**ERF1 Translation termination factor eRF1 in Candida albicans**

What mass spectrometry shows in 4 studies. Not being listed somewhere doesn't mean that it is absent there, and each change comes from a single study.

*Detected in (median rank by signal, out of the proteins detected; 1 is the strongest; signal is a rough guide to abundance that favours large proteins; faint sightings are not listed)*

• cultured cells; rank 300 of 3800 (2 studies, 280 to 320)
• bone marrow-derived macrophages (Mus musculus with Candida albicans); rank 1400 of 9300 (1 study)

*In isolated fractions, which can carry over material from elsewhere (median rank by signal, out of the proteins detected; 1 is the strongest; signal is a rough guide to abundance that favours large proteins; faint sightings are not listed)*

• cultured cells, mitochondria; rank 500 of 2000 (1 study)

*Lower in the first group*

• YNB-NAG vs YNB minimal medium [Candida albicans SC5314 cells]: 1.6x (n=4)